Title: Poly(rC)-binding protein 1 (PCBP1) in Homo sapiens (entries 1 to 274 of 1373)

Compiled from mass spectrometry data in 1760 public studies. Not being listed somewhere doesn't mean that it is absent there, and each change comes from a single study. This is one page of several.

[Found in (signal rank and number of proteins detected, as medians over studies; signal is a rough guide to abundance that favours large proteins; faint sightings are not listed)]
- neural stem cells [#30 of 8400 (2 studies, 21 to 40)]
- jejunal enteroids [#29 of 6700 (1 study)]
- Merkel cell carcinoma xenograft tumor (Homo sapiens with Mus musculus) [#54 of 11000 (1 study)]
- jejunal mucosa [#47 of 6400 (1 study)]
- pluripotent stem cells [#50 of 5600 (1 study)]
- LPS141 cells [#56 of 6600 (1 study)]
- B-ALL cells [#31 of 1800 (1 study)]
- trophectoderm-like cells [#68 of 8600 (1 study)]
- LM3 cells [#57 of 5300 (1 study)]
- HD-MB03 cells [#53 of 4300 (2 studies)]
- 1321N1 cells [#84 of 11000 (1 study)]
- prostate cancer organoids [#69 of 7100 (1 study)]
- OPM-2 cells [#74 of 8100 (1 study)]
- H9 embryonic stem cells [#58 of 4600 (1 study)]
- LX-2 cells [#74 of 7300 (2 studies, 41 to 110)]
- ventricular zone [#44 of 2600 (1 study)]
- OCI-AML2 cells [#63 of 5200 (2 studies, 60 to 66)]
- imBMEP-A cells [#53 of 3500 (1 study)]
- LP-1 cells [#84 of 8100 (1 study)]
- QBI-293 cells [#80 of 7000 (1 study)]
- olfactory neuroepithelial cells [#53 of 2900 (1 study)]
- OCI-AML5 cells [#76 of 5900 (1 study)]
- mature monocyte-derived dendritic cells [#62 of 3800 (1 study)]
- NCI-H2030 cells [#76 of 5600 (2 studies, 71 to 81)]
- NCI-H23 cells [#76 of 5400 (2 studies, 72 to 79)]
- hematopoietic stem cells [#62 of 3500 (1 study)]
- HEL cells [#78 of 5500 (1 study)]
- H460 cells [#74 of 4800 (2 studies, 56 to 91)]
- ovarian tumor [#92 of 7300 (3 studies, 75 to 260)]
- cholangiocytes [#93 of 7500 (1 study)]
- MD55A3 cells [#95 of 7700 (1 study)]
- 143B cells [#73 of 4500 (1 study)]
- CD8+ CAR-T cells [#89 of 6400 (1 study)]
- PL-21 cells [#85 of 5700 (1 study)]
- mature monocyte-derived dendritic cells (Homo sapiens with human herpesvirus 1) [#69 of 3800 (1 study)]
- ML-2 cells [#86 of 5800 (1 study)]
- lymphoma cell lines [#110 of 9100 (1 study)]
- jejunal enterocytes [#93 of 6200 (1 study)]
- AML blasts [#90 of 5800 (2 studies, 23 to 160)]
- SIG-M5 cells [#91 of 5800 (1 study)]
- WaGa cells (Homo sapiens with Merkel cell polyomavirus) [#78 of 4200 (1 study)]
- SK-MEL-2 cells [#100 of 6600 (1 study)]
- mature monocyte-derived dendritic cells (Homo sapiens with human herpesvirus 2) [#78 of 3800 (1 study)]
- NCI-H1650 cells [#73 of 3300 (1 study)]
- monocyte-derived mature dendritic cells (Homo sapiens with Human alphaherpesvirus 1) [#79 of 3900 (1 study)]
- CD4+ CAR-T cells [#91 of 5100 (1 study)]
- HAP1 cells [#110 of 7000 (12 studies, middle half 90 to 350)]
- iPSC-derived cardiomyocyte differentiation culture [#85 of 4400 (1 study)]
- SW1990 cells [#110 of 7000 (1 study)]
- gingival fibroblasts (Homo sapiens with Human alphaherpesvirus 1) [#95 of 5200 (1 study)]
- VL-17A cells [#100 of 6100 (1 study)]
- Burkitt lymphoma tumor [#93 of 4900 (1 study)]
- HEL92.1.7 cells [#100 of 5800 (1 study)]
- cortical plate [#68 of 2600 (1 study)]
- monocyte-derived mature dendritic cells [#84 of 3900 (1 study)]
- iPSC-derived midbrain progenitor cells [#110 of 6700 (1 study)]
- SD-1 cells [#100 of 5700 (1 study)]
- CD34+ hematopoietic stem/progenitor cells [#120 of 7000 (1 study)]
- PLB-985 cells [#110 of 5900 (1 study)]
- Kasumi-1 cells [#97 of 4500 (3 studies, 62 to 150)]
- KBM-7 cells [#130 of 7500 (1 study)]
- thymus [#81 of 3100 (1 study)]
- MFM223 and MDA-MB-231 cells [#120 of 6900 (1 study)]
- frontal lobe [#80 of 3000 (1 study)]
- HEK293 Flp-In cells [#140 of 8400 (1 study)]
- skin organoid epidermis [#120 of 7100 (1 study)]
- NT2-D1 cells [#100 of 4800 (1 study)]
- A431/CCKBR cells [#89 of 3500 (1 study)]
- low-grade serous ovarian carcinoma cell lines [#110 of 5500 (1 study)]
- trophoblast stem cells [#110 of 5200 (2 studies, 81 to 140)]
- HMC3 cells [#140 of 8100 (2 studies, 130 to 140)]
- MNT-1 cells [#120 of 5800 (2 studies, 100 to 130)]
- PeTa cells [#93 of 3700 (1 study)]
- EOL-1 cells [#120 of 5900 (1 study)]
- endometrium [#98 of 4000 (1 study)]
- SKM-1 cells [#120 of 6000 (1 study)]
- LS180 cells [#160 of 11000 (1 study)]
- cultured breast cell line [#130 of 6900 (1 study)]
- SupT1 cells [#76 of 2300 (1 study)]
- neural stem cell spheroids [#82 of 2600 (1 study)]
- monocyte-derived mature dendritic cells (Homo sapiens with Human alphaherpesvirus 2) [#100 of 3900 (1 study)]
- OVCAR-8 cells [#130 of 6000 (3 studies, 94 to 190)]
- KG-1 cells [#130 of 6000 (1 study)]
- induced pluripotent stem cells [#140 of 7000 (20 studies, middle half 100 to 190)]
- H441 cells [#140 of 7600 (3 studies, 140 to 150)]
- chronic lymphocytic leukemia cells [#100 of 3800 (3 studies, 58 to 520)]
- SW620 cells [#120 of 5000 (6 studies, 90 to 190)]
- KG-1a cells [#130 of 6000 (1 study)]
- induced regulatory T cells [#97 of 3500 (1 study)]
- RCC4 cells [#130 of 6300 (1 study)]
- iPSC-derived cardiac cells [#140 of 6800 (1 study)]
- kidney organoids [#100 of 3800 (2 studies, 96 to 110)]
- LS1034 cells [#150 of 7900 (1 study)]
- NCI-H660 cells [#160 of 9500 (1 study)]
- RPMI-8226 cells [#120 of 4900 (3 studies, 80 to 160)]
- triple-negative breast cancer cells [#80 of 2300 (1 study)]
- activated CD4+ T cells [#99 of 3400 (1 study)]
- iPSC-derived dopaminergic neurons [#160 of 8800 (1 study)]
- A2780 cells [#130 of 6100 (4 studies, 79 to 180)]
- memory T cells [#130 of 5500 (1 study)]
- NB4 cells [#120 of 4900 (2 studies, 99 to 140)]
- RKO cells [#130 of 5600 (8 studies, middle half 120 to 340)]
- iPS cells [#100 of 3400 (5 studies, 92 to 150)]
- HCCLM3 cells [#130 of 5800 (1 study)]
- Ramos cells [#120 of 4500 (5 studies, 81 to 380)]
- brain endothelial cells [#160 of 8500 (1 study)]
- lentoid bodies [#160 of 8700 (1 study)]
- A549-ACE2 cells (Homo sapiens with Severe acute respiratory syndrome-related coronavirus) [#130 of 5700 (1 study)]
- PSN1 cells [#160 of 8900 (1 study)]
- A549-ACE2 cells [#130 of 5700 (3 studies, 110 to 1300)]
- MV4-11 cells [#140 of 6300 (6 studies, 93 to 200)]
- prostate cancer cells [#150 of 7100 (3 studies, 37 to 380)]
- A549 cells (Homo sapiens with Simian adenovirus Y25 with Severe acute respiratory syndrome coronavirus 2) [#140 of 6400 (1 study)]
- Huh7 cells [#140 of 6500 (14 studies, middle half 86 to 230)]
- intrahepatic cholangiocarcinoma cell lines [#92 of 2700 (1 study)]
- CD8+ T cells [#88 of 2400 (4 studies, 64 to 180)]
- naive B cells [#100 of 3300 (2 studies, 85 to 120)]
- A549-ACE2 cells (Homo sapiens with Severe acute respiratory syndrome coronavirus 2) [#140 of 5700 (3 studies, 130 to 1100)]
- induced hepatocytes [#140 of 5900 (1 study)]
- RD cells [#160 of 7700 (2 studies, 100 to 220)]
- tumor [#140 of 6200 (1 study)]
- lung adenocarcinoma cells [#140 of 5600 (3 studies, 74 to 250)]
- HBEC3-KT cells [#120 of 4600 (1 study)]
- HCT-15 cells [#140 of 5900 (2 studies, 80 to 200)]
- A375 cells [#140 of 5600 (16 studies, middle half 120 to 190)]
- H1975 cells [#100 of 3000 (1 study)]
- endothelial colony forming cells [#170 of 8300 (1 study)]
- WM239A cells [#160 of 7200 (1 study)]
- liver endothelial cells [#170 of 8400 (1 study)]
- A549 cells [#150 of 6200 (32 studies, middle half 130 to 280)]
- peripheral blood leukocytes [#120 of 4100 (1 study)]
- MM6 cells [#140 of 5900 (1 study)]
- MUTZ-3 cells [#120 of 4200 (1 study)]
- Flp-In T-REx 293 cells [#170 of 8300 (1 study)]
- SW48 cells [#110 of 3400 (1 study)]
- kidney endothelial cells [#170 of 8500 (1 study)]
- C1R cells [#89 of 2200 (1 study)]
- conventional CD4+ T cells [#100 of 3000 (1 study)]
- MM.1S cells [#140 of 5600 (8 studies, middle half 80 to 160)]
- Ewing sarcoma xenograft tumors (Homo sapiens with Mus musculus) [#140 of 5600 (1 study)]
- organotypic epidermis [#160 of 6700 (1 study)]
- N/TERT keratinocytes [#130 of 4700 (1 study)]
- LS174T cells [#130 of 4700 (2 studies, 110 to 150)]
- RS4;11 cells [#150 of 5800 (1 study)]
- DKFZ-BT40 cells [#140 of 5600 (1 study)]
- neuroepithelial stem cells [#110 of 3200 (1 study)]
- DU145 cells [#150 of 6200 (2 studies, 100 to 210)]
- Jurkat cells [#150 of 5900 (18 studies, middle half 110 to 260)]
- cardiac endothelial cells [#180 of 8400 (1 study)]
- Mono-Mac-6 cells [#150 of 6000 (1 study)]
- KM12C cells [#160 of 6800 (1 study)]
- neural progenitor cells [#140 of 4700 (4 studies, 69 to 420)]
- bone marrow leukemic blasts [#92 of 2200 (1 study)]
- HUVEC [#150 of 6000 (7 studies, 59 to 840)]
- A375R cells [#150 of 5600 (1 study)]
- naive T cells [#150 of 5400 (1 study)]
- medulloblastoma [#180 of 7700 (2 studies, 130 to 220)]
- blood outgrowth endothelial cells [#180 of 8300 (1 study)]
- OMM2.5 cells [#120 of 3400 (1 study)]
- embryonic stem cells [#170 of 7100 (6 studies, 88 to 880)]
- lung endothelial cells [#190 of 8500 (1 study)]
- ME-1 cells [#150 of 5800 (1 study)]
- embryo [#70 of 1200 (1 study)]
- JeKo-1 cells [#150 of 5500 (1 study)]
- Flp-In 293 cells [#180 of 7700 (1 study)]
- SaOS-2 cells [#150 of 5400 (2 studies, 61 to 240)]
- CD3+ T cells [#110 of 3100 (1 study)]
- Huh1 cells [#160 of 5900 (2 studies, 120 to 190)]
- T cells [#130 of 3700 (7 studies, 62 to 190)]
- hTERT RPE-1 cells [#170 of 7100 (3 studies, 120 to 960)]
- regulatory T cells [#120 of 3100 (1 study)]
- AML cells [#160 of 5800 (4 studies, 160 to 630)]
- Ewing sarcoma cells [#180 of 7300 (1 study)]
- D283 Med cells [#200 of 9600 (1 study)]
- leukemic stem/progenitor cells [#180 of 7800 (1 study)]
- Mast97 cells [#200 of 8700 (1 study)]
- peripheral blood AML blasts [#160 of 5500 (1 study)]
- MCF7 cells [#140 of 4100 (38 studies, middle half 99 to 200)]
- umbilical cord blood [#99 of 2200 (1 study)]
- Huh-7 Lunet cells [#110 of 2700 (1 study)]
- iPSC-derived endothelial cells [#180 of 6700 (1 study)]
- peripheral blood leukemia cells [#160 of 5600 (3 studies, 140 to 180)]
- VCaP cells [#170 of 6300 (2 studies, 130 to 220)]
- H4 cells [#160 of 5100 (1 study)]
- K562 cells [#170 of 5800 (23 studies, middle half 130 to 250)]
- brainstem organoids [#120 of 3000 (1 study)]
- KM12SM cells [#180 of 6700 (1 study)]
- SK-MEL-239 cells [#150 of 4700 (1 study)]
- SW480 cells [#180 of 6700 (8 studies, middle half 120 to 260)]
- liver metastasis [#180 of 7000 (1 study)]
- pancreatic duct-like organoids [#160 of 5200 (2 studies, 140 to 170)]
- HepG2 cells [#170 of 5700 (22 studies, middle half 100 to 250)]
- KM12L4a cells [#170 of 5600 (1 study)]
- BT40 cells [#150 of 4600 (1 study)]
- iPSC-derived microglia [#150 of 4800 (4 studies, 88 to 330)]
- HFFF2 cells (Homo sapiens with Human betaherpesvirus 5) [#180 of 6800 (1 study)]
- iPSC-derived astrocytes (Homo sapiens with JC polyomavirus) [#200 of 7600 (1 study)]
- BEAS-2B cells [#110 of 2500 (3 studies, 87 to 130)]
- Calu-3 cells (Homo sapiens with Severe acute respiratory syndrome coronavirus 2) [#190 of 7400 (4 studies, 96 to 750)]
- glioma stem cells [#190 of 7000 (3 studies, 150 to 280)]
- naive pluripotent stem cells [#150 of 4300 (1 study)]
- DKFZ-BT66 cells [#170 of 5700 (1 study)]
- induced neurons [#180 of 5900 (5 studies, 75 to 2200)]
- dermal microvascular endothelial cells [#190 of 6700 (2 studies, 120 to 250)]
- HPAF-II cells [#140 of 3800 (2 studies, 110 to 170)]
- Huh7 cells (Homo sapiens with Poliovirus) [#97 of 1800 (1 study)]
- DLD-1 cells [#150 of 4200 (8 studies, middle half 110 to 160)]
- acute myeloid leukemia cells [#150 of 4300 (1 study)]
- oral squamous cell carcinoma tissue [#95 of 1700 (1 study)]
- PL45 cells [#120 of 2500 (1 study)]
- melanoma [#200 of 7300 (3 studies, 160 to 350)]
- WM-266-4 cells [#120 of 2500 (1 study)]
- Patu-T cells [#120 of 2800 (1 study)]
- UT-7 cells [#180 of 5900 (1 study)]
- OECM-1 cells [#190 of 6700 (1 study)]
- IGROV1 cells [#170 of 5200 (1 study)]
- OSU-CLL cells [#68 of 840 (1 study)]
- iPSC-derived neurons [#190 of 6800 (6 studies, 62 to 860)]
- A1847 cells [#160 of 4400 (1 study)]
- HMy2.C1R cells [#210 of 7700 (1 study)]
- monocytes [#130 of 2900 (4 studies, 82 to 170)]
- Panc-1 cells [#170 of 5300 (7 studies, 96 to 280)]
- SET-2 cells [#180 of 5900 (1 study)]
- mobilized peripheral blood CD34+ cells [#220 of 8300 (1 study)]
- tumor pericytes [#180 of 5600 (1 study)]
- brain organoids (Homo sapiens with Oropouche virus) [#170 of 5200 (1 study)]
- H1688 cells [#110 of 2200 (1 study)]
- AsPC-1 cells [#150 of 4000 (3 studies, 99 to 230)]
- HT-29 cells [#200 of 7100 (6 studies, 100 to 2500)]
- U-87 MG cells [#170 of 5200 (4 studies, 130 to 600)]
- vertebra [#180 of 5700 (1 study)]
- honeycomb cyst airway [#140 of 3500 (1 study)]
- RPTEC/TERT1 cells [#140 of 3300 (2 studies, 130 to 150)]
- cultured cancer cells [#220 of 8300 (1 study)]
- NUGC cells [#120 of 2200 (1 study)]
- THP-1 cells (Homo sapiens with Semliki Forest virus) [#170 of 4900 (1 study)]
- epithelial cells [#130 of 2900 (1 study)]
- SK-HEP-1 cells [#150 of 3600 (1 study)]
- A673 cells [#190 of 5900 (2 studies, 120 to 260)]
- RMG-1 cells [#120 of 2500 (1 study)]
- iPSC-derived macrophages [#170 of 4500 (4 studies, 67 to 950)]
- tonsil [#150 of 3600 (2 studies, 130 to 170)]
- SH-SY5Y cells [#210 of 7100 (16 studies, middle half 150 to 280)]
- PC-3 cells [#190 of 5800 (10 studies, middle half 130 to 260)]
- H1299 cells [#210 of 7300 (3 studies, 120 to 670)]
- epidermis of skin equivalent [#150 of 3700 (1 study)]
- A549 cells (Homo sapiens with Severe acute respiratory syndrome coronavirus 2) [#160 of 4100 (4 studies, 120 to 1900)]
- maternal-fetal contact region [#88 of 1200 (1 study)]
- MEG-01 cells [#220 of 7300 (2 studies, 110 to 330)]
- JHOC-5 cells [#210 of 6900 (2 studies, 170 to 250)]
- ES-2 cells [#180 of 4800 (1 study)]
- AMO-1 cells [#160 of 3900 (2 studies, 150 to 170)]
- H226 cells [#140 of 3100 (1 study)]
- HUVEC-CS cells [#200 of 5900 (1 study)]
- EBC-1 cells [#180 of 5000 (2 studies, 120 to 240)]
- MAST109 cells [#240 of 8700 (1 study)]
- bone marrow stromal stem cells [#160 of 3700 (1 study)]
- medulloblastoma tumor [#240 of 8300 (1 study)]
- colorectal adenoma [#190 of 5200 (2 studies, 100 to 270)]
- Huh7 cells (Homo sapiens with Zika virus) [#110 of 1800 (1 study)]
- lung microvascular endothelial cells [#180 of 4600 (1 study)]
- SK-MEL-147 cells [#240 of 8000 (1 study)]
- BE(2)-C cells [#190 of 5400 (2 studies, 120 to 270)]
- H292 cells [#110 of 1700 (1 study)]
- hESC-derived organoids [#220 of 7200 (1 study)]
- LM2 cells [#230 of 7400 (1 study)]
- HEK293T cells (Homo sapiens with Human immunodeficiency virus 1) [#75 of 800 (1 study)]
- SK-N-BE(2) cells [#220 of 6600 (2 studies, 150 to 280)]
- lung tumor [#180 of 4700 (5 studies, 130 to 330)]
- OE19 cells [#150 of 3200 (1 study)]
- bone marrow [#170 of 3800 (2 studies, 120 to 210)]
- KCNR cells [#250 of 8700 (1 study)]
- pheochromocytoma cells [#160 of 3600 (1 study)]
- anterior lens capsule [#200 of 5500 (1 study)]